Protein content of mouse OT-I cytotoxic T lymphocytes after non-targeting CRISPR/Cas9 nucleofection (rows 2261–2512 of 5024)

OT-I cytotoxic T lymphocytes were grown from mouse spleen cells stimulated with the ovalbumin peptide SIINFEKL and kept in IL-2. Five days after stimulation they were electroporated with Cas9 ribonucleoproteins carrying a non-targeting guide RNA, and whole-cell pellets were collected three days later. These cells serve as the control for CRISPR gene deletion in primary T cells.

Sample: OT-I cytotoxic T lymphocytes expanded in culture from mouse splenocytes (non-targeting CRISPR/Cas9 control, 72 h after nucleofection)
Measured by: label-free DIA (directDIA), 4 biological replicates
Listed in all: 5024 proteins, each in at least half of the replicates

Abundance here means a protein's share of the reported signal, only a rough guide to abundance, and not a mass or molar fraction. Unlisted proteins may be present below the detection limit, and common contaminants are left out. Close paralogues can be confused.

Vps26b Vacuolar protein sorting-associated protein 26B [28 ppm]
Mrpl21 Large ribosomal subunit protein bL21m [28 ppm]
Acot9 Acyl-coenzyme A thioesterase 9, mitochondrial [28 ppm]
Tfam Transcription factor A, mitochondrial [28 ppm]
Echs1 Enoyl-CoA hydratase, mitochondrial [28 ppm]
Ndrg2 Protein NDRG2 [28 ppm]
Bicd2 Protein bicaudal D homolog 2 [28 ppm]
Mdc1 Mediator of DNA damage checkpoint protein 1 [28 ppm]
Rab4b Ras-related protein Rab-4B [27 ppm]
Selenoh Selenoprotein H [27 ppm]
Gyg1 Glycogenin-1 [27 ppm]
Wdr6 tRNA (34-2'-O)-methyltransferase regulator WDR6 [27 ppm]
Ptms Parathymosin [27 ppm]
Slc7a1 High affinity cationic amino acid transporter 1 [27 ppm]
Mnat1 CDK-activating kinase assembly factor MAT1 [27 ppm]
Nae1 NEDD8-activating enzyme E1 regulatory subunit [27 ppm]
Faf1 FAS-associated factor 1 [27 ppm]
Bola1 BolA-like protein 1 [27 ppm]
Runx2 Runt-related transcription factor 2 [27 ppm]
Tsnax Translin-associated protein X [27 ppm]
Grk6 G protein-coupled receptor kinase 6 [27 ppm]
Vwa5a von Willebrand factor A domain-containing protein 5A [27 ppm]
Mre11 Double-strand break repair protein MRE11 [27 ppm]
Rnaseh2c Ribonuclease H2 subunit C [27 ppm]
Arfip1 Arfaptin-1 [27 ppm]
Il2rb Interleukin-2 receptor subunit beta [27 ppm]
Exosc1 Exosome complex component CSL4 [27 ppm]
Cdipt CDP-diacylglycerol--inositol 3-phosphatidyltransferase [27 ppm]
Uqcrh Cytochrome b-c1 complex subunit 6, mitochondrial [27 ppm]
Abr Active breakpoint cluster region-related protein [27 ppm]
Nsd2 Histone-lysine N-methyltransferase NSD2 [27 ppm]
Mecr Enoyl-[acyl-carrier-protein] reductase, mitochondrial [27 ppm]
Pbrm1 Protein polybromo-1 [27 ppm]
Rock1 Rho-associated protein kinase 1 [27 ppm]
Atp5mk ATP synthase F(0) complex subunit k, mitochondrial [27 ppm]
Get4 Golgi to ER traffic protein 4 homolog [27 ppm]
Wdr11 WD repeat-containing protein 11 [27 ppm]
Ubl4a Ubiquitin-like protein 4A [27 ppm]
Ilkap Integrin-linked kinase-associated serine/threonine phosphatase 2C [27 ppm]
Kif21b Kinesin-like protein KIF21B [27 ppm]
Pdxk Pyridoxal kinase [27 ppm]
Nfu1 NFU1 iron-sulfur cluster scaffold homolog, mitochondrial [27 ppm]
Spag9 C-Jun-amino-terminal kinase-interacting protein 4 [27 ppm]
Eefsec Selenocysteine-specific elongation factor [27 ppm]
Uqcr10 Cytochrome b-c1 complex subunit 9 [27 ppm]
Dlgap5 Disks large-associated protein 5 [27 ppm]
Gsk3b Glycogen synthase kinase-3 beta [27 ppm]
Noc3l Nucleolar complex protein 3 homolog [26 ppm]
Dpm1 Dolichol-phosphate mannosyltransferase subunit 1 [26 ppm]
Prp4k Serine/threonine-protein kinase PRP4 homolog [26 ppm]
Polr2h DNA-directed RNA polymerases I, II, and III subunit RPABC3 [26 ppm]
Nif3l1 NIF3-like protein 1 [26 ppm]
Ptpn7 Tyrosine-protein phosphatase non-receptor type 7 [26 ppm]
Kdm2a Lysine-specific demethylase 2A [26 ppm]
Mettl1 tRNA (guanine-N(7)-)-methyltransferase [26 ppm]
Apool MICOS complex subunit Mic27 [26 ppm]
Map2k4 Dual specificity mitogen-activated protein kinase kinase 4 [26 ppm]
Mrpl4 Large ribosomal subunit protein uL4m [26 ppm]
Znf638 Zinc finger protein 638 [26 ppm]
Sdcbp Syntenin-1 [26 ppm]
Nup58 Nucleoporin p58/p45 [26 ppm]
Pfdn6 Prefoldin subunit 6 [26 ppm]
Galnt7 N-acetylgalactosaminyltransferase 7 [26 ppm]
Leo1 RNA polymerase-associated protein LEO1 [26 ppm]
Arl1 ADP-ribosylation factor-like protein 1 [26 ppm]
Aarsd1 Alanyl-tRNA editing protein Aarsd1 [26 ppm]
Sec16a Protein transport protein Sec16A [26 ppm]
Rbm7 RNA-binding protein 7 [26 ppm]
Atad2 ATPase family AAA domain-containing protein 2 [26 ppm]
Ufc1 Ubiquitin-fold modifier-conjugating enzyme 1 [26 ppm]
Stub1 E3 ubiquitin-protein ligase CHIP [26 ppm]
Armc10 Armadillo repeat-containing protein 10 [26 ppm]
Utp3 Something about silencing protein 10 [26 ppm]
Nol7 U3 small nucleolar RNA-associated protein NOL7 [26 ppm]
Ppwd1 Peptidylprolyl isomerase domain and WD repeat-containing protein 1 [26 ppm]
Paox Peroxisomal N(1)-acetyl-spermine/spermidine oxidase [25 ppm]
Hdgfl2 Hepatoma-derived growth factor-related protein 2 [25 ppm]
Pbk Lymphokine-activated killer T-cell-originated protein kinase [25 ppm]
Rbm26 RNA-binding protein 26 [25 ppm]
Trappc13 Trafficking protein particle complex subunit 13 [25 ppm]
Anapc5 Anaphase-promoting complex subunit 5 [25 ppm]
Dhrs1 Dehydrogenase/reductase SDR family member 1 [25 ppm]
Apmap Adipocyte plasma membrane-associated protein [25 ppm]
Rpusd2 Pseudouridylate synthase RPUSD2 [25 ppm]
Emc2 ER membrane protein complex subunit 2 [25 ppm]
Decr1 2,4-dienoyl-CoA reductase [(3E)-enoyl-CoA-producing], mitochondrial [25 ppm]
Mrps9 Small ribosomal subunit protein uS9m [25 ppm]
Dynll2 Dynein light chain 2, cytoplasmic [25 ppm]
Ttc1 Tetratricopeptide repeat protein 1 [25 ppm]
Hmga1 High mobility group protein HMG-I/HMG-Y [25 ppm]
Thoc5 THO complex subunit 5 homolog [25 ppm]
Padi2 Protein-arginine deiminase type-2 [25 ppm]
Tmem14c Transmembrane protein 14C [25 ppm]
Usp19 Ubiquitin carboxyl-terminal hydrolase 19 [25 ppm]
Slamf7 SLAM family member 7 [25 ppm]
Pip4k2a Phosphatidylinositol 5-phosphate 4-kinase type-2 alpha [25 ppm]
Ndufb9 NADH dehydrogenase [ubiquinone] 1 beta subcomplex subunit 9 [25 ppm]
Zmiz1 Zinc finger MIZ domain-containing protein 1 [25 ppm]
Dbt Lipoamide acyltransferase component of branched-chain alpha-keto acid dehydrogenase complex, mitochondrial [25 ppm]
Lzic Protein LZIC [25 ppm]
Ppil2 RING-type E3 ubiquitin-protein ligase PPIL2 [25 ppm]
Mrpl45 Large ribosomal subunit protein mL45 [25 ppm]
Cnot2 CCR4-NOT transcription complex subunit 2 [25 ppm]
Dgka Diacylglycerol kinase alpha [25 ppm]
Imp3 U3 small nucleolar ribonucleoprotein protein IMP3 [25 ppm]
Snx9 Sorting nexin-9 [25 ppm]
Celf1 CUGBP Elav-like family member 1 [25 ppm]
E2f4 Transcription factor E2F4 [25 ppm]
Scyl2 SCY1-like protein 2 [25 ppm]
Ubl5 Ubiquitin-like protein 5 [25 ppm]
Adi1 Acireductone dioxygenase [25 ppm]
Snap29 Synaptosomal-associated protein 29 [25 ppm]
Stat6 Signal transducer and transcription activator 6 [25 ppm]
Acsf2 Medium-chain acyl-CoA ligase ACSF2, mitochondrial [25 ppm]
Clasp1 CLIP-associating protein 1 [25 ppm]
Znrd2 Protein ZNRD2 [25 ppm]
Vps36 Vacuolar protein-sorting-associated protein 36 [25 ppm]
Dusp3 Dual specificity protein phosphatase 3 [25 ppm]
Bri3bp BRI3-binding protein [25 ppm]
Pycr1 Pyrroline-5-carboxylate reductase 1, mitochondrial [25 ppm]
Cers2 Ceramide synthase 2 [24 ppm]
Tgm2 Protein-glutamine gamma-glutamyltransferase 2 [24 ppm]
Trrap Transformation/transcription domain-associated protein [24 ppm]
Rnf20 E3 ubiquitin-protein ligase BRE1A [24 ppm]
Sh3glb1 Endophilin-B1 [24 ppm]
Naa40 N-alpha-acetyltransferase 40 [24 ppm]
Ppm1b Protein phosphatase 1B [24 ppm]
Irf3 Interferon regulatory factor 3 [24 ppm]
Stag1 Cohesin subunit SA-1 [24 ppm]
Enoph1 Enolase-phosphatase E1 [24 ppm]
Pold3 DNA polymerase delta subunit 3 [24 ppm]
Itpr3 Inositol 1,4,5-trisphosphate-gated calcium channel ITPR3 [24 ppm]
Ndufs4 NADH dehydrogenase [ubiquinone] iron-sulfur protein 4, mitochondrial [24 ppm]
Cds2 Phosphatidate cytidylyltransferase 2 [24 ppm]
Ptpn11 Tyrosine-protein phosphatase non-receptor type 11 [24 ppm]
Ccna2 Cyclin-A2 [24 ppm]
Psmg2 Proteasome assembly chaperone 2 [24 ppm]
Unc45a Protein unc-45 homolog A [24 ppm]
Pdcd2 Programmed cell death protein 2 [24 ppm]
Mt2 Metallothionein-2 [24 ppm]
Parn Poly(A)-specific ribonuclease PARN [24 ppm]
Ssu72 RNA polymerase II subunit A C-terminal domain phosphatase SSU72 [24 ppm]
Comt Catechol O-methyltransferase [24 ppm]
Gne Bifunctional UDP-N-acetylglucosamine 2-epimerase/N-acetylmannosamine kinase [24 ppm]
Mrps16 Small ribosomal subunit protein bS16m [24 ppm]
Cybc1 Cytochrome b-245 chaperone 1 [24 ppm]
Tut1 Speckle targeted PIP5K1A-regulated poly(A) polymerase [24 ppm]
Mrpl13 Large ribosomal subunit protein uL13m [24 ppm]
Bak1 Bcl-2 homologous antagonist/killer [24 ppm]
Emc8 ER membrane protein complex subunit 8 [24 ppm]
Lrpap1 Alpha-2-macroglobulin receptor-associated protein [24 ppm]
Exoc3 Exocyst complex component 3 [24 ppm]
Mrpl37 Large ribosomal subunit protein mL37 [24 ppm]
Mpdu1 Mannose-P-dolichol utilization defect 1 protein [24 ppm]
Klc1 Kinesin light chain 1 [24 ppm]
Cnot3 CCR4-NOT transcription complex subunit 3 [24 ppm]
Sms Spermine synthase [24 ppm]
Ppp4r3a Serine/threonine-protein phosphatase 4 regulatory subunit 3A [24 ppm]
Agap2 Arf-GAP with GTPase, ANK repeat and PH domain-containing protein 2 [24 ppm]
Slc25a1 Tricarboxylate transport protein, mitochondrial [24 ppm]
Pyhin1 Pyrin and HIN domain-containing protein 1 [24 ppm]
Unc119b Protein unc-119 homolog B [24 ppm]
Crot Peroxisomal carnitine O-octanoyltransferase [23 ppm]
Nusap1 Nucleolar and spindle-associated protein 1 [23 ppm]
Mtarc2 Mitochondrial amidoxime reducing component 2 [23 ppm]
Ncdn Neurochondrin [23 ppm]
Tars2 Threonine--tRNA ligase, mitochondrial [23 ppm]
Dcp1a mRNA-decapping enzyme 1A [23 ppm]
Ddx50 ATP-dependent RNA helicase DDX50 [23 ppm]
Vamp3 Vesicle-associated membrane protein 3 [23 ppm]
Znf593 Zinc finger protein 593 [23 ppm]
Tnip1 TNFAIP3-interacting protein 1 [23 ppm]
Ints10 Integrator complex subunit 10 [23 ppm]
Vps26a Vacuolar protein sorting-associated protein 26A [23 ppm]
IntS13 Integrator complex subunit 13 [23 ppm]
Polr2g DNA-directed RNA polymerase II subunit RPB7 [23 ppm]
Nmd3 60S ribosomal export protein NMD3 [23 ppm]
Dok2 Docking protein 2 [23 ppm]
Plcl2 Inactive phospholipase C-like protein 2 [23 ppm]
Zc3h14 Zinc finger CCCH domain-containing protein 14 [23 ppm]
Ccdc22 Coiled-coil domain-containing protein 22 [23 ppm]
Hmgn2 Non-histone chromosomal protein HMG-17 [23 ppm]
Brd3 Bromodomain-containing protein 3 [23 ppm]
Saal1 Protein SAAL1 [23 ppm]
Dhrs4 Dehydrogenase/reductase SDR family member 4 [23 ppm]
Imp4 U3 small nucleolar ribonucleoprotein protein IMP4 [23 ppm]
Dtymk Thymidylate kinase [23 ppm]
Asf1b Histone chaperone ASF1B [23 ppm]
Mettl26 Methyltransferase-like 26 [23 ppm]
Polr1e DNA-directed RNA polymerase I subunit RPA49 [23 ppm]
Dpp9 Dipeptidyl peptidase 9 [23 ppm]
Scaf8 SR-related and CTD-associated factor 8 [23 ppm]
Isg20l2 Interferon-stimulated 20 kDa exonuclease-like 2 [23 ppm]
Ercc6l DNA excision repair protein ERCC-6-like [23 ppm]
Ndufb4 NADH dehydrogenase [ubiquinone] 1 beta subcomplex subunit 4 [23 ppm]
Fyn Tyrosine-protein kinase Fyn [23 ppm]
Nol9 Polynucleotide 5'-hydroxyl-kinase NOL9 [23 ppm]
Tbk1 Serine/threonine-protein kinase TBK1 [23 ppm]
Xdh Xanthine dehydrogenase/oxidase [23 ppm]
Thoc3 THO complex subunit 3 [23 ppm]
Osbp Oxysterol-binding protein 1 [23 ppm]
Gnl1 Guanine nucleotide-binding protein-like 1 [23 ppm]
Paf1 RNA polymerase II-associated factor 1 homolog [23 ppm]
Atp5f1e ATP synthase F(1) complex subunit epsilon, mitochondrial [23 ppm]
Vps52 Vacuolar protein sorting-associated protein 52 homolog [23 ppm]
Ppig Peptidyl-prolyl cis-trans isomerase G [23 ppm]
Rigi Antiviral innate immune response receptor RIG-I [23 ppm]
Galns N-acetylgalactosamine-6-sulfatase [22 ppm]
Cnot9 CCR4-NOT transcription complex subunit 9 [22 ppm]
Mrpl41 Large ribosomal subunit protein mL41 [22 ppm]
Cdk7 Cyclin-dependent kinase 7 [22 ppm]
Mbd3 Methyl-CpG-binding domain protein 3 [22 ppm]
Ints9 Integrator complex subunit 9 [22 ppm]
Stap1 Signal-transducing adaptor protein 1 [22 ppm]
Ctcf Transcriptional repressor CTCF [22 ppm]
Ccnb1 G2/mitotic-specific cyclin-B1 [22 ppm]
Surf6 Surfeit locus protein 6 [22 ppm]
Rasa3 Ras GTPase-activating protein 3 [22 ppm]
Nudcd3 NudC domain-containing protein 3 [22 ppm]
Aup1 Lipid droplet-regulating VLDL assembly factor AUP1 [22 ppm]
Sdad1 Protein SDA1 homolog [22 ppm]
Rap2b Ras-related protein Rap-2b [22 ppm]
Arhgef7 Rho guanine nucleotide exchange factor 7 [22 ppm]
Frmd8 FERM domain-containing protein 8 [22 ppm]
Msmo1 Methylsterol monooxygenase 1 [22 ppm]
Nmt2 Glycylpeptide N-tetradecanoyltransferase 2 [22 ppm]
Ndufs8 NADH dehydrogenase [ubiquinone] iron-sulfur protein 8, mitochondrial [22 ppm]
Arl8b ADP-ribosylation factor-like protein 8B [22 ppm]
Ppp4r3b Serine/threonine-protein phosphatase 4 regulatory subunit 3B [22 ppm]
Prkag1 5'-AMP-activated protein kinase subunit gamma-1 [22 ppm]
Slc4a1ap Solute carrier family 4 (anion exchanger), member 1, adaptor protein [22 ppm]
Itgav Integrin alpha-V [22 ppm]
Cyth4 Cytohesin-4 [22 ppm]
Cdc16 Cell division cycle protein 16 homolog [22 ppm]
Arl3 ADP-ribosylation factor-like protein 3 [22 ppm]
Nucks1 Nuclear ubiquitous casein and cyclin-dependent kinase substrate 1 [22 ppm]
Mrpl15 Large ribosomal subunit protein uL15m [22 ppm]
Dstn Destrin [22 ppm]
Man2c1 Alpha-mannosidase 2C1 [22 ppm]
Sec23a Protein transport protein Sec23A [22 ppm]
Pigt GPI-anchor transamidase component PIGT [22 ppm]
Ppil4 Peptidyl-prolyl cis-trans isomerase-like 4 [22 ppm]
Rhof Rho-related GTP-binding protein RhoF [22 ppm]
Mettl16 RNA N(6)-adenosine-methyltransferase METTL16 [21 ppm]
Ash2l Set1/Ash2 histone methyltransferase complex subunit ASH2 [21 ppm]
Cops7a COP9 signalosome complex subunit 7a [21 ppm]
Nt5c2 Cytosolic purine 5'-nucleotidase [21 ppm]
Lamtor5 Ragulator complex protein LAMTOR5 [21 ppm]
Smad2 Mothers against decapentaplegic homolog 2 [21 ppm]
Gtf2e2 General transcription factor IIE subunit 2 [21 ppm]
Dhodh Dihydroorotate dehydrogenase (quinone), mitochondrial [21 ppm]
Stat5a Signal transducer and activator of transcription 5A [21 ppm]